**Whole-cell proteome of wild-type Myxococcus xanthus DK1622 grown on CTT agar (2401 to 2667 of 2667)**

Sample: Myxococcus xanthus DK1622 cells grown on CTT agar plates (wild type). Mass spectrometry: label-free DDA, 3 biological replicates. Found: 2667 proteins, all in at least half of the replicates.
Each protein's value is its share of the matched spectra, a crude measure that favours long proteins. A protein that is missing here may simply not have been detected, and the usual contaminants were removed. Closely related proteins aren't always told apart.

| Gene | Name | Share (ppm) | Seen in |
| --- | --- | --- | --- |
| MXAN_2528 | PilZ domain-containing protein | 55 | 3/3 |
| MXAN_1237 | Acetyltransferase, GNAT family | 55 | 3/3 |
| MXAN_1025 | Capsular exopolysaccharide family protein | 55 | 3/3 |
| MXAN_0120 | Uncharacterized protein | 55 | 3/3 |
| MXAN_2369 | Putative 3'(2'),5'-bisphosphate nucleotidase | 55 | 3/3 |
| MXAN_2323 | Outer membrane protein, OMP85 family | 55 | 3/3 |
| mug | G/U mismatch-specific DNA glycosylase | 55 | 3/3 |
| MXAN_1632 | Right handed beta helix domain-containing protein | 55 | 3/3 |
| MXAN_4735 | Putative membrane protein | 55 | 3/3 |
| kdtA | 3-deoxy-D-manno-octulosonic-acid transferase | 55 | 3/3 |
| MXAN_4632 | Putative lipoprotein | 55 | 3/3 |
| MXAN_2577 | Peptidase, M61 (Glycyl aminopeptidase) family | 55 | 3/3 |
| encD | Encapsulin nanocompartment cargo protein EncD | 55 | 3/3 |
| MXAN_4358 | Pirin family protein | 55 | 3/3 |
| MXAN_3961 | DUF8173 domain-containing protein | 55 | 3/3 |
| MXAN_3771 | DUF3014 domain-containing protein | 55 | 3/3 |
| MXAN_3711 | DNA-binding response regulator, LuxR family | 55 | 3/3 |
| ihfA | Integration host factor subunit alpha | 55 | 3/3 |
| hflK | HflK protein | 55 | 3/3 |
| MXAN_4955 | Uncharacterized protein | 55 | 3/3 |
| MXAN_6515 | YchJ-like middle NTF2-like domain-containing protein | 55 | 3/3 |
| MXAN_7147 | Efflux transporter, RND family, MFP subunit | 55 | 3/3 |
| aceA | Isocitrate lyase | 55 | 3/3 |
| MXAN_1087 | Response regulator | 55 | 3/3 |
| MXAN_6854 | Abhydrolase domain-containing 18 | 55 | 3/3 |
| MXAN_6022 | DUF2378 family protein | 55 | 3/3 |
| MXAN_0073 | Thioesterase family domain protein | 55 | 3/3 |
| MXAN_0220 | Hydrolase, alpha/beta fold family | 55 | 3/3 |
| MXAN_0284 | DUF6484 domain-containing protein | 55 | 3/3 |
| MXAN_1099 | Uncharacterized protein | 55 | 3/3 |
| MXAN_5391 | Uncharacterized protein | 55 | 3/3 |
| MXAN_3472 | DNA helicase | 55 | 3/3 |
| MXAN_0867 | DUF4442 domain-containing protein | 55 | 3/3 |
| MXAN_2873 | NHL repeat domain protein | 55 | 2/3 |
| MXAN_4873 | AAA+ ATPase domain-containing protein | 55 | 2/3 |
| MXAN_2735 | Methyl-accepting chemotaxis protein | 55 | 2/3 |
| MXAN_6837 | Putative lipoprotein | 55 | 2/3 |
| MXAN_1466 | Oxidoreductase, 2OG-Fe(II) oxygenase family | 54 | 2/3 |
| MXAN_1475 | Uncharacterized protein | 54 | 2/3 |
| grpE | Protein GrpE | 54 | 3/3 |
| MXAN_7415 | Bacterial sugar transferase | 54 | 3/3 |
| MXAN_1301 | CBS/transporter associated domain protein | 54 | 3/3 |
| hemS | Hemin transport protein HemS | 54 | 3/3 |
| MXAN_3329 | Tetratricopeptide repeat protein | 54 | 3/3 |
| MXAN_0115 | Peptidase C39 domain-containing protein | 54 | 3/3 |
| MXAN_0721 | Heme ABC transporter, ATP-binding protein | 54 | 3/3 |
| MXAN_0850 | Oxidoreductase, molybdopterin-binding | 54 | 3/3 |
| MXAN_0699 | ER-bound oxygenase mpaB/mpaB'/Rubber oxygenase catalytic domain-containing protein | 54 | 3/3 |
| MXAN_2224 | Glyoxalase | 54 | 2/3 |
| MXAN_1565 | Sigma-54 dependent transcriptional regulator, Fis family | 54 | 2/3 |
| MXAN_2839 | Acetyltransferase, GNAT family | 54 | 2/3 |
| ruvC | Crossover junction endodeoxyribonuclease RuvC | 44 | 2/3 |
| MXAN_4530 | Polyketide synthase type I | 44 | 2/3 |
| MXAN_0097 | HipA-like protein | 44 | 2/3 |
| MXAN_2397 | YcaO-like fatty acid binding domain protein | 44 | 2/3 |
| MXAN_5946 | Cytochrome c family protein/iron permease, FTR1 family | 44 | 2/3 |
| MXAN_4885 | ACP synthase | 44 | 2/3 |
| MXAN_0930 | Serine/threonine protein kinase | 44 | 2/3 |
| dbsD | Thiol:disulfide interchange protein DsbD | 44 | 2/3 |
| MXAN_7421 | Chain length determinant family protein | 44 | 2/3 |
| rfbA | Glucose-1-phosphate thymidylyltransferase | 44 | 2/3 |
| MXAN_3899 | ABC1 domain protein | 44 | 3/3 |
| MXAN_3400 | Aspartate ammonia-lyase | 44 | 3/3 |
| MXAN_4156 | Conserved domain protein | 44 | 3/3 |
| MXAN_6340 | Cupin domain protein | 44 | 3/3 |
| MXAN_1626 | Uncharacterized protein | 44 | 3/3 |
| MXAN_0803 | Roadblock/LAMTOR2 domain-containing protein | 44 | 3/3 |
| MXAN_2956 | Putative glycolate oxidase, GlcD subunit | 44 | 3/3 |
| MXAN_0676 | Aha1 domain protein | 44 | 3/3 |
| MXAN_7163 | Putative bis(5'-nucleosyl)-tetraphosphatase, symmetrical | 44 | 3/3 |
| MXAN_6132 | Lipoprotein | 44 | 3/3 |
| MXAN_2094 | DUF6484 domain-containing protein | 44 | 3/3 |
| MXAN_2711 | Transcriptional regulator, TetR family | 44 | 3/3 |
| MXAN_0924 | Outer membrane protein beta-barrel domain-containing protein | 44 | 3/3 |
| MXAN_2291 | Uncharacterized protein | 44 | 3/3 |
| MXAN_3906 | Putative lipoprotein | 44 | 3/3 |
| proB | Glutamate 5-kinase | 44 | 3/3 |
| MXAN_5163 | Putative deoxyguanosinetriphosphate triphosphohydrolase | 44 | 3/3 |
| MXAN_4903 | Putative transporter | 44 | 3/3 |
| MXAN_5506 | RNA polymerase sigma-70 factor, ECF subfamily | 44 | 3/3 |
| MXAN_5908 | Histone deacetylase family protein | 44 | 3/3 |
| MXAN_6998 | DNA-binding protein | 44 | 3/3 |
| MXAN_0876 | Glycosyl transferase, group 2 family protein | 44 | 3/3 |
| MXAN_1118 | DUSAM domain-containing protein | 44 | 3/3 |
| MXAN_4085 | Peptidyl-prolyl cis-trans isomerase | 44 | 3/3 |
| MXAN_4743 | Putative lipoprotein | 44 | 3/3 |
| MXAN_4394 | Thioesterase domain protein | 44 | 3/3 |
| MXAN_4244 | Sensor histidine kinase / response regulator | 44 | 3/3 |
| MXAN_4069 | ThiFdomain/MoeZ/MoeB domain protein | 44 | 3/3 |
| MXAN_3940 | Enoyl-CoA hydratase/isomerase family protein | 44 | 3/3 |
| MXAN_3740 | Uncharacterized protein | 44 | 3/3 |
| MXAN_0080 | Exopolyphosphatase | 44 | 3/3 |
| MXAN_3702 | Transcriptional regulator, Fur family | 44 | 3/3 |
| MXAN_0216 | Putative long-chain-fatty-acid-CoA ligase | 44 | 3/3 |
| MXAN_0377 | Uncharacterized protein | 44 | 3/3 |
| MXAN_0470 | Hydrolase, alpha/beta fold family | 44 | 3/3 |
| MXAN_0595 | Putative lipoprotein | 44 | 3/3 |
| MXAN_3690 | Putative lipoprotein | 44 | 3/3 |
| MXAN_0938 | Histidine kinase | 44 | 3/3 |
| MXAN_1006 | STAS/SEC14 domain-containing protein | 44 | 3/3 |
| MXAN_1392 | Uncharacterized protein | 44 | 3/3 |
| recG | ATP-dependent DNA helicase RecG | 44 | 3/3 |
| MXAN_2178 | JAB domain-containing protein | 44 | 3/3 |
| MXAN_3158 | Uncharacterized protein | 44 | 3/3 |
| MXAN_2180 | NADP oxidoreductase, coenzyme F420-dependent | 44 | 3/3 |
| MXAN_2223 | Amidohydrolase 3 domain-containing protein | 44 | 3/3 |
| MXAN_2230 | Transcriptional regulator, LuxR family | 44 | 3/3 |
| MXAN_2395 | RNA polymerase sigma-70 factor, ECF subfamily | 44 | 3/3 |
| MXAN_2441 | FliH family protein | 44 | 3/3 |
| MXAN_3120 | Uncharacterized protein | 44 | 3/3 |
| dinB | DNA polymerase IV | 44 | 3/3 |
| MXAN_2606 | Sensor histidine kinase/response regulator | 44 | 3/3 |
| MXAN_3057 | Hydrolase, haloacid dehalogenase-like family | 44 | 3/3 |
| MXAN_4675 | Response regulator | 44 | 3/3 |
| MXAN_4356 | Transcriptional regulator, LysR family | 44 | 3/3 |
| MXAN_4795 | CBS/transporter associated domain protein | 44 | 3/3 |
| MXAN_5515 | Haem-binding uptake Tiki superfamily ChaN domain-containing protein | 44 | 3/3 |
| pkn6 | Serine/threonine protein kinase Pkn6 | 44 | 3/3 |
| FdhD | Protein FdhD homolog | 44 | 3/3 |
| kapA | Serine/threonine kinase associate protein KapA | 44 | 3/3 |
| MXAN_7004 | Uncharacterized protein | 44 | 3/3 |
| MXAN_4838 | Amidase family protein | 44 | 3/3 |
| MXAN_6934 | ABC transporter, permease/ATP-binding protein | 44 | 3/3 |
| MXAN_6916 | ADP-ribosylglycohydrolase family protein | 44 | 3/3 |
| MXAN_6052 | TPR domain protein | 44 | 3/3 |
| MXAN_5683 | Putative lipoprotein | 44 | 3/3 |
| MXAN_3016 | Putative chaperone protein DnaK | 44 | 3/3 |
| MXAN_4880 | ABC-type uncharacterized transport system domain-containing protein | 44 | 3/3 |
| MXAN_5129 | Hydrolase | 44 | 3/3 |
| MXAN_5088 | Uncharacterized protein | 44 | 3/3 |
| MXAN_5034 | Histidine kinase | 44 | 3/3 |
| MXAN_5465 | Acetyltransferase, GNAT family | 44 | 3/3 |
| MXAN_3853 | DUF4440 domain-containing protein | 44 | 2/3 |
| MXAN_6744 | DUF1684 domain-containing protein | 44 | 2/3 |
| encB | Encapsulin nanocompartment cargo protein EncB | 44 | 2/3 |
| MXAN_5317 | Putative daunorubicin resistance ABC transporter, ATP-binding subunit | 44 | 2/3 |
| MXAN_5704 | Histidine kinase | 44 | 2/3 |
| MXAN_5959 | DUF3419 family protein | 44 | 2/3 |
| MXAN_4974 | Probable transcriptional regulatory protein MXAN_4974 | 44 | 2/3 |
| MXAN_2461 | Tetratricopeptide repeat protein | 44 | 2/3 |
| MXAN_4835 | Uncharacterized protein | 44 | 2/3 |
| MXAN_2415 | Pseudouridine synthase | 44 | 2/3 |
| MXAN_0582 | DUF2135 domain-containing protein | 44 | 2/3 |
| MXAN_0665 | Transcriptional regulator, TetR family | 44 | 3/3 |
| MXAN_1472 | Putative tRNA (Guanosine-2'-O-)-methyltransferase | 44 | 3/3 |
| MXAN_1781 | Glyoxalase family protein | 44 | 3/3 |
| MXAN_2140 | Deoxyhypusine synthase family protein | 44 | 3/3 |
| MXAN_1646 | Macro domain-containing protein | 44 | 3/3 |
| MXAN_1606 | Uncharacterized protein TP-0789 domain-containing protein | 44 | 3/3 |
| MXAN_4101 | Uncharacterized protein | 44 | 3/3 |
| pkn13 | Serine/threonine kinase PKN13 | 44 | 3/3 |
| MXAN_1568 | LamB/YcsF family/allophanate hydrolase family protein | 44 | 3/3 |
| MXAN_4071 | Sensor histidine kinase | 44 | 3/3 |
| MXAN_5386 | Metallo-beta-lactamase domain-containing protein | 44 | 3/3 |
| MXAN_3146 | Outer membrane protein beta-barrel domain-containing protein | 44 | 3/3 |
| MXAN_7420 | Response regulator | 44 | 3/3 |
| MXAN_7048 | DUF1444 domain-containing protein | 44 | 3/3 |
| MXAN_6947 | Putative chemotaxis protein, CheW | 44 | 3/3 |
| MXAN_5773 | Putative lipoprotein | 44 | 3/3 |
| MXAN_5626 | Uncharacterized protein | 44 | 3/3 |
| MXAN_3471 | Putative lipoprotein | 44 | 3/3 |
| MXAN_3022 | Uncharacterized protein | 44 | 3/3 |
| MXAN_2999 | Laccase domain protein | 44 | 3/3 |
| MXAN_5598 | OmpA domain protein | 44 | 3/3 |
| MXAN_0818 | MotA/TolQ/ExbB proton channel family protein | 44 | 3/3 |
| MXAN_5471 | Glutathione S-transferase domain protein | 44 | 3/3 |
| MXAN_3567 | DUF1330 domain-containing protein | 44 | 3/3 |
| MXAN_3099 | Serine/threonine protein kinase | 44 | 3/3 |
| MXAN_3738 | Response regulator | 44 | 3/3 |
| MXAN_5335 | Glycosyl transferase, group 2 family protein | 44 | 3/3 |
| MXAN_3788 | PilZ domain-containing protein | 44 | 3/3 |
| MXAN_5331 | Putative lipoprotein | 44 | 3/3 |
| MXAN_5101 | Putative RNA polymerase sigma-70 factor, ECF subfamily | 44 | 3/3 |
| nhaA1 | Na(+)/H(+) antiporter NhaA 1 | 44 | 3/3 |
| MXAN_2459 | Tetratricopeptide repeat protein | 44 | 3/3 |
| MXAN_5085 | Putative phosphomethylpyrimidine kinase | 44 | 3/3 |
| MXAN_2416 | RNA methyltransferase, TrmH family | 44 | 3/3 |
| MXAN_4796 | Fibronectin type III domain protein | 44 | 3/3 |
| mutT | Mutator mutT protein | 44 | 3/3 |
| MXAN_4597 | Putative methyltransferase | 44 | 3/3 |
| MXAN_4025 | Outer membrane protein beta-barrel domain-containing protein | 44 | 3/3 |
| MXAN_6464 | Outer membrane protein, OMP85 family | 44 | 2/3 |
| MXAN_2797 | Conserved domain protein | 44 | 2/3 |
| MXAN_7190 | Protein kinase domain-containing protein | 44 | 2/3 |
| MXAN_4194 | Conserved domain protein | 44 | 2/3 |
| MXAN_0984 | Heavy metal efflux transporter, RND family, MFP subunit | 44 | 2/3 |
| MXAN_2965 | Imelysin-like domain-containing protein | 44 | 2/3 |
| MXAN_0186 | Putative lipoprotein | 44 | 2/3 |
| MXAN_6904 | Conserved domain protein | 44 | 2/3 |
| MXAN_0713 | Methyltransferase, CheR family | 43 | 2/3 |
| MXAN_2605 | Conserved domain protein | 43 | 2/3 |
| MXAN_5367 | Glycosyl transferase, group 2 family protein | 43 | 2/3 |
| MXAN_5369 | Methyltransferase family protein | 43 | 2/3 |
| MXAN_1037 | Glycosyl transferase, group 2 family protein | 43 | 2/3 |
| MXAN_4153 | Putative lipoprotein | 43 | 2/3 |
| MXAN_2869 | Transcriptional regulator, TetR family | 33 | 2/3 |
| MXAN_2275 | Putative membrane protein | 33 | 2/3 |
| MXAN_4911 | Discoidin domain-containing protein | 33 | 2/3 |
| MXAN_1042 | Glycosyl transferase, group 1 family protein | 33 | 2/3 |
| MXAN_7196 | PEGA domain-containing protein | 33 | 2/3 |
| MXAN_3199 | DAC domain-containing protein | 33 | 2/3 |
| MXAN_1166 | Histidine kinase | 33 | 2/3 |
| MXAN_4339 | Sigma-54 dependent trancsriptional regulator, Fis family | 33 | 2/3 |
| MXAN_6477 | ATPase, AAA family | 33 | 2/3 |
| MXAN_4713 | Putative lipopolysaccharide core biosynthesis mannosyltransferase | 33 | 2/3 |
| MXAN_5032 | Efflux transporter, HAE1 family, inner membrane component | 33 | 2/3 |
| MXAN_4077 | Polyketide synthase type I | 33 | 2/3 |
| smpB | SsrA-binding protein | 33 | 2/3 |
| MXAN_3579 | Putative lipoprotein | 33 | 2/3 |
| MXAN_3191 | DAGKc domain-containing protein | 33 | 2/3 |
| MXAN_4223 | Putative histidinol-phosphate phosphatase | 33 | 2/3 |
| MXAN_4091 | Tetratricopeptide repeat protein | 33 | 2/3 |
| MXAN_4023 | Uncharacterized protein | 33 | 2/3 |
| MXAN_3710 | Serine/threonine protein kinase | 33 | 2/3 |
| MXAN_0313 | Mandelate racemase/muconate lactonizing enzyme family protein | 33 | 2/3 |
| MXAN_2032 | S-adenosylmethionine-dependent methyltransferase domain-containing protein | 33 | 2/3 |
| MXAN_1998 | Putative competence lipoprotein ComL | 33 | 2/3 |
| MXAN_1977 | Oxidoreductase, short-chain dehydrogenase/reductase family | 33 | 2/3 |
| MXAN_1518 | Putative lipoprotein | 33 | 2/3 |
| MXAN_1418 | Uncharacterized protein | 33 | 2/3 |
| MXAN_1243 | Lipoprotein | 33 | 2/3 |
| MXAN_0769 | DUF4440 domain-containing protein | 33 | 2/3 |
| apaG | Protein ApaG | 33 | 2/3 |
| phoB | Phosphate regulon transcriptional regulatory protein PhoB | 33 | 2/3 |
| MXAN_5583 | ABC transporter, permease protein | 33 | 2/3 |
| MXAN_5760 | Major facilitator family transporter | 33 | 2/3 |
| MXAN_6265 | Monooxygenase, FAD-dependent | 33 | 2/3 |
| MXAN_6636 | AMP-binding protein | 33 | 2/3 |
| MXAN_6734 | Response regulator/sensory box histidine kinase | 33 | 2/3 |
| MXAN_2464 | FHA domain protein | 33 | 2/3 |
| MXAN_0711 | Uncharacterized protein | 33 | 2/3 |
| MXAN_5117 | S-adenosylmethionine-dependent methyltransferase domain-containing protein | 33 | 2/3 |
| MXAN_3235 | Cytochrome c-type biogenesis protein, CcmH/CycL/Ccl2/NrfF family | 33 | 2/3 |
| MXAN_4006 | Peptidase, S1C (Protease Do) subfamily | 33 | 2/3 |
| MXAN_6092 | Uncharacterized protein | 33 | 2/3 |
| MXAN_6257 | Metallo-beta-lactamase domain-containing protein | 33 | 2/3 |
| MXAN_6720 | Putative lipoprotein | 33 | 2/3 |
| MXAN_1031 | Glycosyl transferase, group 1 | 33 | 2/3 |
| MXAN_7349 | Uncharacterized protein | 33 | 2/3 |
| MXAN_2608 | Proton/peptide symporter family protein | 33 | 2/3 |
| MXAN_1962 | Uncharacterized protein | 33 | 2/3 |
| MXAN_7388 | SCO1/SenC family protein | 33 | 2/3 |
| MXAN_3266 | Putative membrane protein | 33 | 2/3 |
| MXAN_1079 | Acetyltransferase, GNAT family | 33 | 2/3 |
| MXAN_0455 | Conserved domain protein | 33 | 2/3 |
| MXAN_0389 | Uncharacterized protein | 33 | 2/3 |
| MXAN_0308 | Uncharacterized protein | 33 | 2/3 |
| MXAN_1127 | diacylglycerol O-acyltransferase | 33 | 2/3 |
| sufC | FeS assembly ATPase SufC | 33 | 2/3 |
| MXAN_1333 | Calcium-binding protein | 33 | 2/3 |
| MXAN_1369 | Prepilin-type N-terminal cleavage/methylation domain protein | 33 | 2/3 |
| MXAN_1650 | Peptidase, S1A (Chymotrypsin) subfamily | 33 | 2/3 |
| MXAN_2329 | Acetyltransferase, GNAT family | 33 | 2/3 |
| MXAN_0101 | HTH iclR-type domain-containing protein | 33 | 2/3 |
| MXAN_3718 | ABC transporter, ATP-binding protein | 33 | 2/3 |
| MXAN_4265 | Glutaconate CoA-transferase family, subunit B | 33 | 2/3 |
| MXAN_4346 | Class II glutamine amidotransferase domain protein | 33 | 2/3 |
| MXAN_6260 | SWIM zinc finger domain protein | 33 | 2/3 |
| MXAN_7393 | Sigma-54 factor interaction domain-containing protein | 33 | 2/3 |
| MXAN_6435 | Peptidase, M48 family | 33 | 2/3 |
| MXAN_6040 | Bacterial surface antigen (D15) domain-containing protein | 33 | 2/3 |
| MXAN_1498 | Uncharacterized protein | 33 | 2/3 |
| MXAN_3181 | DUF2381 family protein | 33 | 2/3 |
| MXAN_2218 | Oxidoreductase, 2OG-Fe(II) oxygenase family | 33 | 2/3 |
| MXAN_4549 | Conserved domain protein | 33 | 2/3 |
| MXAN_4615 | Uncharacterized protein | 33 | 2/3 |
| MXAN_0907 | Sigma-54 dependent transcriptional regulator, Fis family | 33 | 2/3 |